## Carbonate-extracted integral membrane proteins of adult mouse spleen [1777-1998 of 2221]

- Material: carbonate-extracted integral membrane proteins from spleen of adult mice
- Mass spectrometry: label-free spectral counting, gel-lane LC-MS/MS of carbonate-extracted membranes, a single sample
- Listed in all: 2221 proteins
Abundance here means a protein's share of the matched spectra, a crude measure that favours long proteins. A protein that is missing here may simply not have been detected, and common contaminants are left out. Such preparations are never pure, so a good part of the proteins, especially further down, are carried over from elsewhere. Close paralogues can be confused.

gene	protein name	share (ppm)	known location
Hnrnpa3	Heterogeneous nuclear ribonucleoprotein A3	120	nucleus
Igsf6	Immunoglobulin superfamily member 6	120	membrane
Arpc5	Actin-related protein 2/3 complex subunit 5	120	cytoplasm and cytoskeleton
Emp2	Epithelial membrane protein 2	120	Golgi and cell membrane
Adgrg1	Adhesion G-protein coupled receptor G1	120	cell membrane and secreted
Selenos	Selenoprotein S	120	endoplasmic reticulum and cytoplasm
Sema4b	Semaphorin-4B	120	membrane
Armcx3	Armadillo repeat-containing X-linked protein 3	120	mitochondrion and cytoplasm
Sgcd	Delta-sarcoglycan	120	cell membrane and sarcolemma
Ech1	Delta(3,5)-Delta(2,4)-dienoyl-CoA isomerase, mitochondrial	120	mitochondrion and peroxisome
Cnn1	Calponin-1	120	
Pgam1	Phosphoglycerate mutase 1	120	
Cyp4v2	Cytochrome P450 4V2	120	endoplasmic reticulum
Col6a4	Collagen alpha-4(VI) chain	120	secreted and extracellular space
Tmem177	Transmembrane protein 177	120	mitochondrion
Rras2	Ras-related protein R-Ras2	120	cell membrane and Golgi
Tdrkh	Tudor and KH domain-containing protein	120	cytoplasm and mitochondrion
Ppp2r2a	Serine/threonine-protein phosphatase 2A 55 kDa regulatory subunit B alpha isoform	120	
Cers6	Ceramide synthase 6	120	endoplasmic reticulum
Kdsr	3-ketodihydrosphingosine reductase	120	endoplasmic reticulum
Il6st	Interleukin-6 receptor subunit beta	120	cell membrane
Nfxl1	Nuclear transcription factor, X-box binding-like 1	120	
Itga3	Integrin alpha-3	120	cell membrane and cell projection
Map2k1	Dual specificity mitogen-activated protein kinase kinase 1	120	cytoplasm and cytoskeleton
Ergic2	Endoplasmic reticulum-Golgi intermediate compartment protein 2	120	endoplasmic reticulum and Golgi
Akr1b10	aldose reductase	120	
Tmem120a	Transmembrane protein 120A	120	cell membrane and nucleus
Dpm1	Dolichol-phosphate mannosyltransferase subunit 1	120	endoplasmic reticulum
Esd	S-formylglutathione hydrolase	120	cytoplasm and cytoplasmic vesicle
Cttn	Src substrate cortactin	120	cytoplasm and cytoskeleton
Prkca	Protein kinase C alpha type	120	cytoplasm and cell membrane
Hs2st1	Heparan sulfate 2-O-sulfotransferase 1	120	Golgi
Slc12a4	Solute carrier family 12 member 4	120	cell membrane
Kcnj10	ATP-sensitive inward rectifier potassium channel 10	120	membrane and basolateral cell membrane
Sgce	Epsilon-sarcoglycan	120	cell membrane and sarcolemma
Adk	Adenosine kinase	120	nucleus and cytoplasm
Slc30a5	Proton-coupled zinc antiporter SLC30A5	120	Golgi and cytoplasmic vesicle
Atp6v1g1	V-type proton ATPase subunit G 1	120	apical cell membrane
Tpd52	Tumor protein D52	120	
Col4a1	Collagen alpha-1(IV) chain	120	secreted and extracellular space
Gnb4	Guanine nucleotide-binding protein subunit beta-4	120	
Pgam5	Serine/threonine-protein phosphatase PGAM5, mitochondrial	120	mitochondrion
Slc9a6	Sodium/hydrogen exchanger 6	120	endosome membrane and recycling endosome membrane
Spns1	Protein spinster homolog 1	120	lysosome
Ndufaf4	NADH dehydrogenase [ubiquinone] 1 alpha subcomplex assembly factor 4	120	mitochondrion and membrane
Elmod2	ELMO domain-containing protein 2	120	
Ppm1h	Protein phosphatase 1H	120	nucleus and cytoplasm
C1galt1c1	C1GALT1-specific chaperone 1	120	membrane
Erlec1	Endoplasmic reticulum lectin 1	120	endoplasmic reticulum
Kcna2	Potassium voltage-gated channel subfamily A member 2	120	cell membrane and membrane
Rpl14	Large ribosomal subunit protein eL14	120	cytoplasm
Anxa11	Annexin A11	120	cytoplasm and melanosome
Ckb	Creatine kinase B-type	120	cytoplasm and cytosol
Zdhhc13	Palmitoyltransferase ZDHHC13	120	Golgi and cytoplasmic vesicle membrane
C2cd2l	Phospholipid transfer protein C2CD2L	120	endoplasmic reticulum and cell membrane
Palm	Paralemmin-1	120	cell membrane and cell projection
Smpd2	Sphingomyelin phosphodiesterase 2	120	cell membrane
Akr1a1	Aldo-keto reductase family 1 member A1	120	cytoplasm and cytosol
Aco1	Cytoplasmic aconitate hydratase	120	cytoplasm and cytosol
Dnm1l	Dynamin-1-like protein	120	cytoplasm and cytosol
Anxa4	Annexin A4	120	zymogen granule membrane
Bdh1	D-beta-hydroxybutyrate dehydrogenase, mitochondrial	120	mitochondrion
Dync1li1	Cytoplasmic dynein 1 light intermediate chain 1	120	cytoplasm and chromosome
Dgat1	Diacylglycerol O-acyltransferase 1	120	endoplasmic reticulum
Actr1a	Alpha-centractin	120	cytoplasm and cytoskeleton
Mapk1	Mitogen-activated protein kinase 1	120	cytoplasm and cytoskeleton
Gnai1	Guanine nucleotide-binding protein G(i) subunit alpha-1	120	nucleus and cytoplasm
Tmem135	Transmembrane protein 135	120	mitochondrion and peroxisome
Ivd	Isovaleryl-CoA dehydrogenase, mitochondrial	120	mitochondrion
Abhd6	Monoacylglycerol lipase ABHD6	120	late endosome membrane and lysosome
Acadm	Medium-chain specific acyl-CoA dehydrogenase, mitochondrial	120	mitochondrion
Slc27a1	Long-chain fatty acid transport protein 1	120	cell membrane and mitochondrion
Nat8f1	N-acetyltransferase 8F1	120	membrane
Cd93	Complement component C1q receptor	120	cell membrane
Stim2	Stromal interaction molecule 2	120	endoplasmic reticulum
Rab27a	Ras-related protein Rab-27A	120	membrane and melanosome
Trap1	Heat shock protein 75 kDa, mitochondrial	120	mitochondrion
Mtx2	Metaxin-2	120	mitochondrion
Npnt	Nephronectin	120	secreted and extracellular space
Hspa1b	Heat shock 70 kDa protein 1B	120	cytoplasm and cytoskeleton
Ndst1	Bifunctional heparan sulfate N-deacetylase/N-sulfotransferase 1	120	Golgi
Mpp2	MAGUK p55 subfamily member 2	120	cell projection and dendrite
Mink1	Misshapen-like kinase 1	120	cytoplasm and postsynaptic density
Aldh7a1	Alpha-aminoadipic semialdehyde dehydrogenase	120	cytoplasm and cytosol
Agpat4	1-acyl-sn-glycerol-3-phosphate acyltransferase delta	120	endoplasmic reticulum
Scrib	Protein scribble homolog	120	cell membrane and cell junction
Dstn	Destrin	120	
Idh3b	Isocitrate dehydrogenase	120	
Pdlim5	PDZ and LIM domain protein 5	120	postsynaptic density and presynapse
Ache	Acetylcholinesterase	120	synapse and secreted
Stxbp5	Syntaxin-binding protein 5	120	cytoplasm and cell membrane
Rft1	Man(5)GlcNAc(2)-PP-dolichol translocation protein RFT1	120	endoplasmic reticulum
Trim28	Transcription intermediary factor 1-beta	120	nucleus
Slc25a32	Solute carrier family 25 member 32	120	mitochondrion
Kdelr2	ER lumen protein-retaining receptor 2	120	endoplasmic reticulum and Golgi
Ap3d1	AP-3 complex subunit delta-1	120	cytoplasm and Golgi
Ipo5	Importin-5	120	cytoplasm and nucleus
Mxra8	Matrix remodeling-associated protein 8	120	cell membrane and cell junction
Cyp4f14	Leukotriene-B4 omega-hydroxylase 3	120	endoplasmic reticulum and microsome membrane
Pip4p2	Type 2 phosphatidylinositol 4,5-bisphosphate 4-phosphatase	120	late endosome membrane and lysosome
Gbp2	Guanylate-binding protein 2	120	cytoplasmic vesicle membrane and Golgi
Lrrc7	Leucine-rich repeat-containing protein 7	120	cytoplasm and postsynaptic density
Serpina1a	Alpha-1-antitrypsin 1-1	120	secreted
Grk2	Beta-adrenergic receptor kinase 1	120	cytoplasm and cell membrane
Rnpep	Aminopeptidase B	120	secreted
Mcemp1	Mast cell-expressed membrane protein 1	120	membrane
Ndufb1	NADH dehydrogenase [ubiquinone] 1 beta subcomplex subunit 1	120	mitochondrion
Ehbp1l1	EH domain-binding protein 1-like protein 1	120	endosome and recycling endosome
Plxna4	Plexin-A4	120	cell membrane
Ctbp1	C-terminal-binding protein 1	120	cytoplasm and nucleus
Atp5pf	ATP synthase peripheral stalk subunit F6, mitochondrial	120	mitochondrion
Uqcr10	Cytochrome b-c1 complex subunit 9	120	mitochondrion
Sypl1	Synaptophysin-like protein 1	120	cytoplasmic vesicle membrane and melanosome
Ptdss2	Phosphatidylserine synthase 2	120	endoplasmic reticulum and membrane
Atp5mk	ATP synthase F(0) complex subunit k, mitochondrial	120	mitochondrion
Stx16	Syntaxin-16	120	Golgi
Qdpr	Dihydropteridine reductase	120	
Eif3b	Eukaryotic translation initiation factor 3 subunit B	120	cytoplasm and stress granule
Gsr	Glutathione reductase, mitochondrial	120	mitochondrion and cytoplasm
Tmem19	Transmembrane protein 19	120	membrane
Htra2	Serine protease HTRA2, mitochondrial	120	mitochondrion
Psmd1	26S proteasome non-ATPase regulatory subunit 1	120	
Napa	Alpha-soluble NSF attachment protein	120	cell membrane
Ctdsp1	Carboxy-terminal domain RNA polymerase II polypeptide A small phosphatase 1	120	nucleus
Vmp1	Vacuole membrane protein 1	120	endoplasmic reticulum and cell membrane
Tmem192	Transmembrane protein 192	120	lysosome and late endosome
Stx17	Syntaxin-17	120	endoplasmic reticulum and smooth endoplasmic reticulum membrane
Kctd12	BTB/POZ domain-containing protein KCTD12	120	presynaptic cell membrane and postsynaptic cell membrane
Pi4ka	Phosphatidylinositol 4-kinase alpha	89	cytoplasm and cell membrane
Tomm6	Mitochondrial import receptor subunit TOM6 homolog	89	mitochondrion
Dmac1	Distal membrane-arm assembly complex protein 1	89	mitochondrion
Ndufa1	NADH dehydrogenase [ubiquinone] 1 alpha subcomplex subunit 1	89	mitochondrion
Rps27	Small ribosomal subunit protein eS27	89	cytoplasm and nucleus
Camk2b	Calcium/calmodulin-dependent protein kinase type II subunit beta	89	cytoplasm and cytoskeleton
Vma21	Vacuolar ATPase assembly integral membrane protein Vma21	89	endoplasmic reticulum and cytoplasmic vesicle
Herpud1	Homocysteine-responsive endoplasmic reticulum-resident ubiquitin-like domain member 1 protein	89	endoplasmic reticulum
Flnb	Filamin-B	89	cytoplasm and cell cortex
Chchd2	Coiled-coil-helix-coiled-coil-helix domain-containing protein 2	89	nucleus and mitochondrion
Ppp1ca	Serine/threonine-protein phosphatase PP1-alpha catalytic subunit	89	cytoplasm and nucleus
Nup155	Nuclear pore complex protein Nup155	89	nucleus and nuclear pore complex
Cmtm7	CKLF-like MARVEL transmembrane domain-containing protein 7	89	membrane
Alg8	Dolichyl pyrophosphate Glc1Man9GlcNAc2 alpha-1,3-glucosyltransferase	89	endoplasmic reticulum
Bub3	Mitotic checkpoint protein BUB3	89	nucleus and chromosome
Arf5	ADP-ribosylation factor 5	89	Golgi and cytoplasm
Fam210b	Protein FAM210B, mitochondrial	89	mitochondrion
Rab11a	Ras-related protein Rab-11A	89	cell membrane and endosome membrane
H2ac4	Histone H2A type 1-B	89	nucleus and chromosome
Slc35a1	CMP-sialic acid transporter	89	Golgi
Krtcap2	Dolichyl-diphosphooligosaccharide--protein glycosyltransferase subunit KCP2	89	endoplasmic reticulum
Mecp2	Methyl-CpG-binding protein 2	89	nucleus
Grn	Progranulin	89	secreted and lysosome
Faah	Fatty-acid amide hydrolase 1	89	endoplasmic reticulum and Golgi
Gbp5	Guanylate-binding protein 5	89	cytoplasmic vesicle membrane and Golgi
Plin1	Perilipin-1	89	endoplasmic reticulum and lipid droplet
Vamp5	Vesicle-associated membrane protein 5	89	cell membrane and endomembrane system
Ppp3ca	Protein phosphatase 3 catalytic subunit alpha	89	cytoplasm and cell membrane
Bcs1l	Mitochondrial chaperone BCS1	89	mitochondrion
Clic4	Chloride intracellular channel protein 4	89	cytoplasm and cytoskeleton
Cadm3	Cell adhesion molecule 3	89	cell membrane and cell junction
P01660	Ig kappa chain V-III region PC 3741/TEPC 111	89	
Usp5	Ubiquitin carboxyl-terminal hydrolase 5	89	cytoplasm and stress granule
Npepps	Puromycin-sensitive aminopeptidase	89	cytoplasm and cytosol
Rab3a	Ras-related protein Rab-3A	89	cytoplasm and cytosol
Psip1	PC4 and SFRS1-interacting protein	89	nucleus
Plekhf2	Pleckstrin homology domain-containing family F member 2	89	early endosome membrane and endoplasmic reticulum
Prpsap2	Phosphoribosyl pyrophosphate synthase-associated protein 2	89	
Cpt1b	Carnitine O-palmitoyltransferase 1, muscle isoform	89	mitochondrion
Ero1b	ERO1-like protein beta	89	endoplasmic reticulum
Ppp1r18	Phostensin	89	cytoplasm and cytoskeleton
Lyar	Cell growth-regulating nucleolar protein	89	nucleus and nucleolus
Ddx19a	ATP-dependent RNA helicase DDX19A	89	cytoplasm and nucleus
Kcnab2	Voltage-gated potassium channel subunit beta-2	89	cytoplasm and membrane
Atp9a	Probable phospholipid-transporting ATPase IIA	89	early endosome membrane and recycling endosome membrane
Anxa3	Annexin A3	89	
Nsdhl	Sterol-4-alpha-carboxylate 3-dehydrogenase, decarboxylating	89	endoplasmic reticulum and lipid droplet
Oxct1	Succinyl-CoA:3-ketoacid coenzyme A transferase 1, mitochondrial	89	mitochondrion
Gja1	Gap junction alpha-1 protein	89	cell membrane and cell junction
Map4	Microtubule-associated protein 4	89	cytoplasm and cytoskeleton
Cemip2	Cell surface hyaluronidase	89	cell membrane
Spcs1	Signal peptidase complex subunit 1	89	endoplasmic reticulum
Marcksl1	MARCKS-related protein	89	cytoplasm and cytoskeleton
Lpgat1	Acyl-CoA:lysophosphatidylglycerol acyltransferase 1	89	endoplasmic reticulum
Cyp4f16	Cytochrome P450 CYP4F16	89	
Cant1	Soluble calcium-activated nucleotidase 1	89	endoplasmic reticulum and Golgi
Igsf8	Immunoglobulin superfamily member 8	89	cell membrane
Idh3a	Isocitrate dehydrogenase [NAD] subunit alpha, mitochondrial	89	mitochondrion
Hadh	Hydroxyacyl-coenzyme A dehydrogenase, mitochondrial	89	mitochondrion and nucleus
Myl12a	Myosin, light chain 12A, regulatory, non-sarcomeric	89	
Emp3	Epithelial membrane protein 3	89	membrane
Cpox	Oxygen-dependent coproporphyrinogen-III oxidase, mitochondrial	89	mitochondrion
Dok3	Docking protein 3	89	cytoplasm and cell membrane
Prodh	Proline dehydrogenase 1, mitochondrial	89	mitochondrion
Ltbp1	Latent-transforming growth factor beta-binding protein 1	89	secreted and extracellular space
Nckap1	Nck-associated protein 1	89	cell membrane and cell projection
Fcn1	Ficolin-1	89	secreted and cell membrane
Sp100	Nuclear autoantigen Sp-100	89	nucleus and pml body
Srsf11	Serine and arginine-rich splicing factor 11	89	
Ddx23	Probable ATP-dependent RNA helicase DDX23	89	
Arhgap4	Rho GTPase activating protein 4	89	
Slc25a53	Solute carrier family 25, member 53	89	
Ighv6-6	Immunoglobulin heavy variable 6-6	89	
Pyhin1	Pyrin and HIN domain-containing protein 1	89	nucleus
Sycn	Syncollin	89	zymogen granule membrane and zymogen granule lumen
Ppm1m	Protein phosphatase 1M	89	nucleus
Pik3r4	Phosphoinositide 3-kinase regulatory subunit 4	89	late endosome and cytoplasmic vesicle
Eml4	Echinoderm microtubule-associated protein-like 4	89	cytoplasm and cytoskeleton
Ighv14-2	Immunoglobulin heavy variable 14-2	89	
Rps6ka4	Ribosomal protein S6 kinase alpha-4	89	nucleus
Ptbp3	Polypyrimidine tract-binding protein 3	89	
Psmb8	Proteasome subunit beta type-8	89	cytoplasm and nucleus
Igkv1-135	Immunoglobulin kappa variable 1-135	89	
Cd8b	T-cell surface glycoprotein CD8 beta chain	89	membrane
Snrpb	Small nuclear ribonucleoprotein-associated protein B	89	cytoplasm and cytosol
Lig1	DNA ligase 1	89	nucleus
Ddx18	ATP-dependent RNA helicase DDX18	89	nucleus and nucleolus
Q8K1F2	Anti-VIPase light chain variable region	89	
Rassf2	Ras association domain-containing protein 2	89	nucleus and cytoplasm
Eif1ax	Eukaryotic translation initiation factor 1A, X-chromosomal	89	cytoplasm
Cdkn2aip	CDKN2A-interacting protein	89	nucleus and nucleoplasm
Abcf3	ATP-binding cassette sub-family F member 3	89	
Txnip	Thioredoxin-interacting protein	89	cytoplasm
Larp1	La-related protein 1	89	cytoplasm and cytoplasmic granule